TNFRSF1B (Tumor necrosis factor receptor superfamily member 1B), Homo sapiens

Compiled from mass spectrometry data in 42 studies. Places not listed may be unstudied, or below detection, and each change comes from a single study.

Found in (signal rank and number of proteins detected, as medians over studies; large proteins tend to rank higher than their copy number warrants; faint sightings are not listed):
PSN1 cells  rank 1200 of 8900 (1 study)
urine  rank 500 of 1500 (7 studies, 180 to 1100)
bronchoalveolar lavage fluid  rank 890 of 2000 (1 study)
monocytes  rank 2000 of 3900 (1 study)
CD4+ T cells  rank 2800 of 7700 (2 studies, 2000 to 3600)
colorectal tumor  rank 3400 of 10000 (1 study)
T cells  rank 2600 of 4800 (2 studies, 1900 to 3400)
JJN-3 cells  rank 3900 of 8400 (1 study)
SW480 cells  rank 3700 of 7200 (2 studies, 2500 to 4900)
neutrophils  rank 3300 of 5000 (1 study)
iPSC-derived microglia  rank 3800 of 6500 (1 study)
CD8+ CAR-T cells  rank 4300 of 6400 (1 study)
iPSC-derived macrophages  rank 5700 of 9100 (1 study)
NCI-H929 cells  rank 5900 of 8500 (1 study)

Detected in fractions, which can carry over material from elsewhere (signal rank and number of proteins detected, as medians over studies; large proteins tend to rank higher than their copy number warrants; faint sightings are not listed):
BJAB cells, cell surface  rank 2 of 940 (1 study)
HF-TERT fibroblasts, cell surface (Homo sapiens with human cytomegalovirus)  rank 230 of 1700 (1 study)
SW480 cells, culture medium  rank 1000 of 3700 (2 studies, 610 to 1500)

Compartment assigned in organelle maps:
plasma membrane  THP-1 cells

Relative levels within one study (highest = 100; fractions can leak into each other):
TOM-1 cells cell surface 100, SEM cells cell surface 49, BV-173 cells cell surface 46, SUP-B15 cells cell surface 40, down to EBV B lymphoblastoid cells cell surface 14
TALL-104 cells 100, CCRF-SB cells 56, MHH-CALL-4 cells 45, COG-LL-356h cells 40, down to COG-LL-402h cells 3

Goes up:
human acute myeloid leukaemia cells; TGS1 knockdown vs control shRNA: 2× (n=3)
human Caco-2 cells; TNFa-mix vs untreated: quantified only in TNFa-mix (n=6)
embryoid bodies differentiated from human HS980 embryonic stem cells vs human HS980 embryonic stem cells; embryoid body differentiation vs undifferentiated stem cells: 5× (n=3)
cell surface of human HF-TERT fibroblasts infected with HCMV for 72 h; anti-ADAM17 antibody D1(A12) vs untreated, in cells infected with HCMV lacking UL148 and UL148D: 4.5× (n=2)
human HL-60 clone 15 cells; sodium butyrate (0.5 mM, 5 days) vs undifferentiated: 2.5× (n=4)
human HL-60 clone 15 cells; sodium butyrate plus IL-5 (5 days) vs undifferentiated: 2.5× (n=4)
human iPSC-derived macrophages (KOLF2 line) differentiated in culture; LPS (24 h) vs unstimulated: 3.4× (n=3)
lysosomes isolated by Lyso-IP from human K562 CRISPRi cells (total lysosomal extract); MYLIP knockdown vs non-targeting control: 1.7× (n=3)
lysosomes isolated by Lyso-IP from human K562 CRISPRi cells (total lysosomal extract); ATP6V1E1 knockdown vs non-targeting control: 3× (n=3)
conditioned medium of human MIA PaCa-2 cells; MMP15 siRNA vs control siRNA: 1.8× (n=3)
human SW1222 colorectal cancer cells; acidic pH 6.4 vs pH 7.4, both in hypoxia: 1.7× (n=3)

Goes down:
cell surface of human HF-TERT fibroblasts infected with HCMV for 72 h; HCMV lacking UL148 vs wild-type HCMV: 2.3× (n=2)
cell surface of human HF-TERT fibroblasts infected with HCMV for 72 h; HCMV lacking UL148D vs wild-type HCMV: 2.1× (n=2)
cell surface of human HF-TERT fibroblasts infected with HCMV for 72 h; HCMV lacking UL148 and UL148D vs wild-type HCMV: 6.8× (n=2)
proliferative early-passage human IMR90 lung fibroblasts; Inflachromene (5 days) vs untreated: quantified only in untreated (n=3)
proliferative early-passage human IMR90 lung fibroblasts; DMAG-17 (3 days) vs untreated: 1.7× (n=3)
conditioned medium of human LX-2 hepatic stellate cell line; TGF-β1 vs untreated: 3.3× (n=4)
human PANC-1 pancreatic carcinoma cells; vvDD-IL15 vaccinia virus infection vs mock: 1.4× (n=4)
human SW1222 colorectal cancer cells; hypoxia vs normoxia, both at pH 7.4: 2.3× (n=3)
human SW620 colorectal adenocarcinoma cells vs human SW480 colorectal adenocarcinoma cells; SW620 vs SW480 cells: 1.4× (n=3)
trophoblast organoids derived from human trophoblast stem cells; BAP1 overexpression vs control: 2.5× (n=3)

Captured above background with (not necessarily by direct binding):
StcE E447D mucin pull-downs from human K562 leukemia cell lysate vs human K562 leukemia cell lysate; StcE E447D pull-down vs unenriched lysate: 510× (n=3)

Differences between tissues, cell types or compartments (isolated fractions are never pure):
Homo sapiens CD4+ T cells; membrane/organelle fraction vs cytosol, resting cells: 4.1× higher (n=3)